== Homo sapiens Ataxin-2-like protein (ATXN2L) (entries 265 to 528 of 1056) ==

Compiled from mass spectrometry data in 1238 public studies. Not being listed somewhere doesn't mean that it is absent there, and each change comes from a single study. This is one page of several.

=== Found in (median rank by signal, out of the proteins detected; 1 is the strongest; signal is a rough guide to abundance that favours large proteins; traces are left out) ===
- MNT-1 cells  no. 1000 of 5800 (2 studies, 790 to 1300)
- colon organoids  no. 1000 of 5400 (2 studies, 940 to 1100)
- 1411H cells  no. 630 of 2100 (1 study)
- HepG2 cells  no. 1000 of 5800 (21 studies, middle half 730 to 1500)
- MIA PaCa-2 cells  no. 1000 of 5200 (12 studies, middle half 710 to 1100)
- pluripotent stem cells  no. 1100 of 5600 (1 study)
- prostate cancer cells  no. 940 of 4500 (4 studies, 690 to 1200)
- SH-SY5Y cells  no. 1200 of 7100 (16 studies, middle half 960 to 1400)
- SU.86.86 cells  no. 1200 of 7900 (1 study)
- LPS141 cells  no. 1100 of 6600 (1 study)
- cholangiocytes  no. 1200 of 7500 (1 study)
- PL45 cells  no. 700 of 2500 (1 study)
- Huh7 cells  no. 1200 of 6900 (13 studies, middle half 750 to 1300)
- MDA-MB-231 cells  no. 930 of 4300 (38 studies, middle half 630 to 1200)
- NLF cells  no. 850 of 3600 (1 study)
- AMO-1 cells  no. 890 of 3900 (2 studies, 270 to 1500)
- PC-3 cells  no. 1100 of 5800 (10 studies, middle half 700 to 1900)
- HPDE cells  no. 720 of 2500 (1 study)
- SW1463 cells  no. 1300 of 8600 (1 study)
- cervical squamous cell carcinoma cells  no. 1100 of 6300 (1 study)
- myoblasts (Homo sapiens with Zika virus)  no. 830 of 3300 (1 study)
- OV81.2 cells  no. 1200 of 7200 (1 study)
- KM12SM cells  no. 1200 of 6700 (1 study)
- T-ALL cells  no. 1000 of 4800 (2 studies, 540 to 1500)
- SU-DIPGXIII cells  no. 740 of 2600 (1 study)
- brain microvascular endothelial cells  no. 1000 of 4900 (5 studies, 850 to 1200)
- THP-1 cells (Homo sapiens with Mycobacterium marinum)  no. 810 of 3100 (1 study)
- NCI-H23 cells  no. 1100 of 5400 (2 studies, 900 to 1300)
- ABC-1 cells  no. 850 of 3300 (1 study)
- SK-MEL-28 cells  no. 1200 of 7000 (2 studies, 760 to 1700)
- HEK293 Flp-In cells  no. 1400 of 8400 (1 study)
- MV4-11 cells  no. 1200 of 6700 (5 studies, 700 to 1600)
- Patu-T cells  no. 770 of 2800 (1 study)
- NCH82 cells  no. 750 of 2600 (1 study)
- Caki-2 cells  no. 840 of 3300 (1 study)
- 451Lu cells  no. 930 of 4000 (1 study)
- HD-MB03 cells  no. 970 of 4300 (2 studies, 920 to 1000)
- TIG-3 cells  no. 1200 of 6700 (1 study)
- bronchial epithelial cells (Homo sapiens with Severe acute respiratory syndrome coronavirus 2)  no. 1100 of 5400 (1 study)
- BE(2)-C cells  no. 1100 of 5400 (2 studies, 550 to 1600)
- SW1990 cells  no. 1200 of 7000 (1 study)
- JHOC-5 cells  no. 1200 of 6900 (2 studies, 1100 to 1400)
- HL-60 cells  no. 1100 of 5400 (5 studies, 690 to 2700)
- BxPC-3 cells  no. 870 of 3300 (3 studies, 810 to 910)
- U251 cells  no. 1100 of 5400 (3 studies, 920 to 1400)
- bone marrow plasma cells  no. 990 of 4400 (2 studies, 670 to 1300)
- HFE cells  no. 610 of 1700 (1 study)
- esophageal epithelium  no. 750 of 2500 (1 study)
- aortic smooth muscle cells  no. 1100 of 5300 (1 study)
- DKFZ-BT40 cells  no. 1100 of 5600 (1 study)
- activated CD4+ T cells  no. 890 of 3400 (1 study)
- HaCaT cells  no. 950 of 3900 (7 studies, 610 to 1700)
- HCA2 fibroblasts  no. 670 of 2000 (1 study)
- MDA-MB-468 cells  no. 1100 of 5600 (5 studies, 690 to 1900)
- NCI-H1650 cells  no. 880 of 3300 (1 study)
- SK-MEL-147 cells  no. 1400 of 8000 (1 study)
- HFF-1 cells (Homo sapiens with Human betaherpesvirus 5)  no. 1100 of 5100 (1 study)
- NUGC-4 cells  no. 740 of 2300 (1 study)
- iPSC-derived retinal pigment epithelium  no. 1300 of 7600 (1 study)
- KYSE-270 cells  no. 1400 of 8300 (1 study)
- bronchial epithelial cells (Homo sapiens with Severe acute respiratory syndrome-related coronavirus)  no. 1100 of 5400 (1 study)
- MKN45 cells  no. 760 of 2400 (1 study)
- RPMI-8226 cells  no. 1100 of 4900 (3 studies, 500 to 1700)
- B cells  no. 1000 of 4400 (2 studies, 870 to 1200)
- H4 neuroglioma cells  no. 910 of 3500 (1 study)
- MCF7 cells  no. 1100 of 4600 (31 studies, middle half 840 to 1200)
- trophoblast stem cells  no. 1100 of 5200 (2 studies, 1100 to 1200)
- umbilical vein endothelial cells  no. 1100 of 5400 (5 studies, 970 to 1900)
- cortical organoids  no. 1100 of 4900 (4 studies, 840 to 2200)
- Merkel cell carcinoma xenograft tumor (Homo sapiens with Mus musculus)  no. 1600 of 11000 (1 study)
- HFFF2 cells  no. 1300 of 6700 (1 study)
- kidney endothelial cells  no. 1500 of 8500 (1 study)
- urothelial tumoroids  no. 980 of 3800 (1 study)
- oral squamous cell carcinoma tissue  no. 650 of 1700 (1 study)
- trophectoderm stem cells  no. 870 of 3000 (1 study)
- brain endothelial cells  no. 1500 of 8500 (1 study)
- Huh7 xenograft tumor (Homo sapiens with Mus musculus)  no. 1100 of 4400 (1 study)
- H4 cells  no. 1100 of 5100 (1 study)
- HMy2.C1R cells  no. 1400 of 7700 (1 study)
- KM12C cells  no. 1300 of 6800 (1 study)
- CuFi-5 cells  no. 970 of 3700 (1 study)
- COR-L24 cells  no. 1500 of 8500 (1 study)
- HFF-1 cells (Homo sapiens with Monkeypox virus)  no. 880 of 3000 (1 study)
- Ishikawa cells  no. 1200 of 5400 (2 studies, 580 to 1800)
- MKL-1 cells (Homo sapiens with Merkel cell polyomavirus)  no. 1000 of 3900 (1 study)
- HUVEC  no. 1300 of 6000 (7 studies, 970 to 2000)
- RPTEC/TERT1 cells  no. 930 of 3300 (2 studies, 650 to 1200)
- induced regulatory T cells  no. 950 of 3500 (1 study)
- H460 cells  no. 1100 of 4800 (2 studies, 1100 to 1200)
- lung endothelial cells  no. 1500 of 8500 (1 study)
- synovial membrane  no. 1400 of 7000 (1 study)
- SW480 and SW620 cells  no. 980 of 3700 (1 study)
- QBI-293 cells  no. 1400 of 7000 (1 study)
- RCC4 cells  no. 1300 of 6300 (1 study)
- SUP-T1 cells  no. 850 of 2700 (2 studies, 800 to 910)
- A375R cells  no. 1200 of 5600 (1 study)
- glioma stem cells  no. 1400 of 7000 (3 studies, 760 to 2100)
- H226 cells  no. 930 of 3100 (1 study)
- LUHMES cells  no. 1100 of 4700 (2 studies, 940 to 1300)
- skin fibroblasts  no. 1100 of 4100 (9 studies, middle half 790 to 1800)
- pericytes  no. 1300 of 6500 (1 study)
- H441 cells  no. 1500 of 7600 (3 studies, 1300 to 1600)
- embryo  no. 580 of 1200 (1 study)
- SK-N-SH cells (Homo sapiens with Japanese encephalitis virus)  no. 950 of 3200 (1 study)
- H1792 cells  no. 900 of 2900 (1 study)
- OMM2.5 cells  no. 970 of 3400 (1 study)
- blood outgrowth endothelial cells  no. 1500 of 8300 (1 study)
- CD8+ CAR-T cells  no. 1300 of 6400 (1 study)
- RMG-1 cells  no. 850 of 2500 (1 study)
- HFF-1 cells  no. 1200 of 4700 (4 studies, 880 to 1800)
- U2OS cells  no. 1200 of 5400 (17 studies, middle half 880 to 1400)
- SW1710 cells  no. 850 of 2500 (1 study)
- liver sinusoidal endothelial cells  no. 1400 of 6800 (1 study)
- H1688 cells  no. 790 of 2200 (1 study)
- OVCAR-3 cells  no. 1500 of 7300 (3 studies, 920 to 2100)
- astrocytes  no. 1100 of 4000 (3 studies, 760 to 1600)
- MDA-MB-435 cells  no. 770 of 2000 (1 study)
- HT-29 cells  no. 1500 of 7500 (5 studies, 380 to 1700)
- THP-1 macrophages  no. 1100 of 4000 (10 studies, middle half 870 to 1400)
- OCI cells  no. 920 of 2900 (1 study)
- A549 cells (Homo sapiens with Severe acute respiratory syndrome coronavirus 2)  no. 1100 of 4100 (4 studies, 800 to 1200)
- Caki-1 cells  no. 810 of 2200 (3 studies, 770 to 1500)
- imBMEP-A cells  no. 1000 of 3500 (1 study)
- dental pulp stem cells  no. 1100 of 4400 (1 study)
- NCI-H2030 cells  no. 1300 of 5600 (2 studies, 1200 to 1400)
- meibomian gland carcinoma cells  no. 1100 of 3800 (1 study)
- DAOY cells  no. 1300 of 5900 (2 studies, 1100 to 1500)
- A431 cells  no. 1400 of 6200 (4 studies, 940 to 2600)
- cerebral organoids  no. 1300 of 5700 (8 studies, middle half 1200 to 1700)
- liver endothelial cells  no. 1600 of 8400 (1 study)
- differentiated neural progenitor cells  no. 1300 of 5900 (1 study)
- valve interstitial cells  no. 1500 of 7600 (1 study)
- Hs 578T cells  no. 1300 of 5600 (2 studies, 570 to 2100)
- stem cell-derived islets  no. 1200 of 4700 (1 study)
- aortic endothelial cells  no. 1400 of 6100 (2 studies, 1300 to 1500)
- MCF10A cells  no. 1200 of 4500 (10 studies, middle half 920 to 1700)
- pleura  no. 1300 of 5500 (1 study)
- PeTa cells  no. 1100 of 3700 (1 study)
- CaOV3 cells  no. 1300 of 5000 (1 study)
- NUGC cells  no. 840 of 2200 (1 study)
- HEK293T cells (Homo sapiens with Human immunodeficiency virus 1)  no. 500 of 800 (1 study)
- cardiac endothelial cells  no. 1600 of 8400 (1 study)
- HGEK-16 gingival keratinocytes (Homo sapiens with Aggregatibacter aphrophilus with Aggregatibacter actinomycetemcomitans)  no. 1000 of 3300 (1 study)
- LNCaP cells  no. 1300 of 5000 (8 studies, middle half 870 to 1500)
- BLM cells  no. 1600 of 7700 (1 study)
- MKN cells  no. 840 of 2200 (1 study)
- iPSC-derived dopaminergic neurons  no. 1700 of 8800 (1 study)
- endothelial cells  no. 1200 of 4300 (1 study)
- A673 cells  no. 1400 of 5900 (2 studies, 960 to 1800)
- iPSC-derived cardiomyocyte differentiation culture  no. 1200 of 4400 (1 study)
- HGEK-16 gingival keratinocytes (Homo sapiens with Aggregatibacter actinomycetemcomitans)  no. 1000 of 3300 (1 study)
- HK-2 cells  no. 1200 of 4600 (2 studies, 780 to 1700)
- WPMY-1 cells  no. 1000 of 3100 (1 study)
- CD4+ T cells  no. 1300 of 5200 (4 studies, 840 to 2600)
- IMR-32 cells  no. 1000 of 3200 (1 study)
- dermal lymphatic endothelial cells  no. 1200 of 4600 (1 study)
- Burkitt lymphoma tumor  no. 1300 of 4900 (1 study)
- IGROV1 cells  no. 1300 of 5200 (1 study)
- AML cells  no. 1400 of 5800 (4 studies, 920 to 2700)
- ARPE-19 cells  no. 1500 of 6600 (2 studies, 1300 to 1600)
- hTERT-BJ-5ta fibroblasts  no. 880 of 2300 (1 study)
- iPSC-derived cardiac cells  no. 1500 of 6800 (1 study)
- keratinocytes  no. 1200 of 4200 (4 studies, 540 to 2300)
- SUIT-2 cells  no. 880 of 2300 (2 studies, 700 to 1100)
- MCF7-TR cells  no. 660 of 1300 (1 study)
- hCMEC/D3 cells  no. 1400 of 5500 (2 studies, 1000 to 1700)
- DKFZ-BT66 cells  no. 1400 of 5700 (1 study)
- bronchial epithelial cells  no. 1100 of 3700 (3 studies, 1000 to 2000)
- fibroblasts  no. 1500 of 6800 (5 studies, 490 to 2300)
- MEG-01 cells  no. 1600 of 7300 (2 studies, 1400 to 1800)
- HPAF-II cells  no. 970 of 2700 (3 studies, 720 to 1200)
- HBEC3-KT cells  no. 1300 of 4600 (1 study)
- pancreatic duct-like organoids  no. 1400 of 5200 (2 studies, 930 to 1800)
- T cells  no. 1200 of 3900 (6 studies, 410 to 1600)
- ERα-CALUX cells  no. 1300 of 4700 (1 study)
- SK-N-SH cells (Homo sapiens with West Nile virus)  no. 1100 of 3200 (1 study)
- BT-474 cells  no. 1400 of 5800 (4 studies, 1200 to 2000)
- LN-229 cells  no. 1000 of 2900 (1 study)
- pluripotent stem cell-derived neurons  no. 1200 of 4100 (1 study)
- OMM2.3 cells  no. 1100 of 3300 (1 study)
- C1R cells  no. 900 of 2200 (1 study)
- choroid plexus organoids  no. 1500 of 6300 (1 study)
- neutrophils  no. 1000 of 2700 (2 studies, 220 to 1800)
- monocytes  no. 1000 of 3000 (3 studies, 970 to 1300)
- iPS cells  no. 1100 of 3400 (5 studies, 790 to 1300)
- gingival fibroblasts (Homo sapiens with Human alphaherpesvirus 1)  no. 1400 of 5200 (1 study)
- glioblastoma cells  no. 1500 of 6400 (5 studies, 710 to 1900)
- SF188 cells  no. 1000 of 2800 (1 study)
- Huh1 cells  no. 1500 of 5900 (2 studies, 1300 to 1600)
- MOLM-13 cells  no. 1300 of 4800 (4 studies, 1200 to 1600)
- HGEK-16 gingival keratinocytes  no. 1100 of 3100 (1 study)
- maternal-fetal contact region  no. 680 of 1200 (1 study)
- ES-2 cells  no. 1400 of 4800 (1 study)
- RD cells (Homo sapiens with Enterovirus A71)  no. 990 of 2600 (1 study)
- neuroblastoma cells  no. 770 of 1600 (3 studies, 470 to 850)
- melanoma tumor  no. 1000 of 2700 (1 study)
- granulosa cells  no. 1300 of 4600 (3 studies, 1300 to 2100)
- melanoma  no. 1700 of 7300 (3 studies, 800 to 2600)
- NCI-H1975 cells  no. 1500 of 5500 (2 studies, 1300 to 1600)
- lung microvascular endothelial cells  no. 1300 of 4600 (1 study)
- Kasumi-1 cells  no. 1300 of 4200 (3 studies, 460 to 2000)
- T47D cells  no. 1300 of 4300 (8 studies, middle half 1000 to 1600)
- metastatic tumor  no. 900 of 2100 (1 study)
- midbrain organoids  no. 1300 of 4400 (2 studies, 880 to 1800)
- UPMM3 cells  no. 1100 of 3200 (1 study)
- LN-18 cells  no. 940 of 2300 (1 study)
- hepatic stellate cells  no. 1600 of 6400 (1 study)
- iPSC-derived microglia  no. 1600 of 6700 (2 studies, 690 to 2600)
- HGEK-16 gingival keratinocytes (Homo sapiens with Aggregatibacter aphrophilus)  no. 1200 of 3300 (1 study)
- AsPC-1 cells  no. 1300 of 4000 (3 studies, 1000 to 1300)
- BT-20 cells  no. 1600 of 6000 (2 studies, 1000 to 2100)
- 786-O cells  no. 940 of 2200 (1 study)
- coronary artery endothelial cells  no. 1400 of 4700 (3 studies, 1300 to 1600)
- mature monocyte-derived dendritic cells  no. 1300 of 3800 (1 study)
- OCI-AML3 cells  no. 1300 of 4100 (3 studies, 720 to 2200)
- glioblastoma stem cells  no. 1200 of 3400 (1 study)
- peripheral blood mononuclear cells  no. 1600 of 5900 (5 studies, 980 to 2600)
- THP-1 macrophages (Homo sapiens with Vaccinia virus)  no. 1800 of 7200 (1 study)
- WaGa cells (Homo sapiens with Merkel cell polyomavirus)  no. 1300 of 4200 (1 study)
- astrocytes (Homo sapiens with Human immunodeficiency virus 1 with Severe acute respiratory syndrome coronavirus 2)  no. 1600 of 5600 (1 study)
- diffuse intrinsic pontine glioma cells  no. 1100 of 2600 (1 study)
- dermal fibroblasts  no. 1500 of 5300 (10 studies, middle half 1300 to 1700)
- SK-N-BE(2)-C cells  no. 1400 of 4700 (1 study)
- astrocytes (Homo sapiens with Severe acute respiratory syndrome coronavirus 2)  no. 1600 of 5600 (1 study)
- bone marrow mesenchymal stromal cells  no. 1500 of 4800 (2 studies, 900 to 2000)
- SK-N-SH cells  no. 1200 of 3300 (1 study)
- induced hepatocytes  no. 1600 of 5900 (1 study)
- iPSC-derived cardiomyocytes  no. 1600 of 6000 (7 studies, 980 to 2800)
- head and neck squamous cell carcinoma tumor  no. 2000 of 9200 (1 study)
- endometrial organoids  no. 690 of 1100 (1 study)
- myoblasts  no. 1100 of 2700 (2 studies, 830 to 1400)
- monocyte-derived mature dendritic cells  no. 1300 of 3900 (1 study)
- brainstem organoids  no. 1200 of 3000 (1 study)
- mature monocyte-derived dendritic cells (Homo sapiens with human herpesvirus 1)  no. 1300 of 3800 (1 study)
- skeletal muscle fibers  no. 1200 of 2800 (2 studies, 720 to 1600)
- LNCaP-abl cells  no. 940 of 1900 (1 study)
- ovarian tumor  no. 1900 of 7300 (3 studies, 1200 to 2100)
- ovarian carcinoma  no. 1400 of 4400 (1 study)
- monocyte-derived mature dendritic cells (Homo sapiens with Human alphaherpesvirus 1)  no. 1400 of 3900 (1 study)
- limbal epithelial stem cells  no. 1400 of 4100 (1 study)
- MFM223 and MDA-MB-231 cells  no. 1800 of 6900 (1 study)
- coronary artery smooth muscle cells  no. 1300 of 3600 (2 studies, 1100 to 1600)
- iPSC-derived midbrain progenitor cells  no. 1800 of 6700 (1 study)
- peripheral blood leukocytes  no. 1400 of 4100 (1 study)
- C-33 A cells  no. 820 of 1400 (1 study)
- MDA-MB-231-LM2 cells  no. 1700 of 5600 (1 study)
- HEK293A cells  no. 1500 of 4400 (1 study)
- colorectal cancer organoids  no. 1800 of 6200 (3 studies, 710 to 3300)
- HepAD38 cells  no. 1500 of 4400 (1 study)
- esophagus  no. 1500 of 4600 (4 studies, 1100 to 2300)
- UPMM2 cells  no. 1200 of 3000 (1 study)
- Hs 766T cells  no. 1100 of 2400 (2 studies, 1000 to 1100)
- enteroids  no. 1800 of 6300 (1 study)
- mature monocyte-derived dendritic cells (Homo sapiens with human herpesvirus 2)  no. 1400 of 3800 (1 study)
- SiHa cells (Homo sapiens with Human papillomavirus type 16)  no. 1400 of 3900 (1 study)
- leukemic stem/progenitor cells  no. 2000 of 7800 (1 study)
- liver spheroids  no. 1700 of 5900 (1 study)
- LGG275 astrocytoma cells  no. 1600 of 5300 (1 study)
- endothelial colony forming cells  no. 2100 of 8300 (1 study)
- RPE1 cells  no. 1300 of 3000 (5 studies, 810 to 1700)
- N/TERT keratinocytes  no. 1600 of 4700 (1 study)
- iPSC-derived macrophages  no. 1700 of 5300 (3 studies, 1400 to 2600)
- prostate tumor orthograft (Homo sapiens with Mus musculus)  no. 1200 of 3000 (1 study)
- cartilage chondrocytes  no. 1300 of 3100 (1 study)